Lysosomal aspartic protease (409341) in Apis mellifera

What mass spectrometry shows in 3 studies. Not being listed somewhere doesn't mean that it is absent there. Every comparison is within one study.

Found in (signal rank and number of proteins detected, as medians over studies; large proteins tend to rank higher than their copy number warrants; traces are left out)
- venom; rank 63 of 450 (1 study)
- sperm; rank 410 of 3400 (1 study)
- whole body; rank 510 of 1700 (1 study)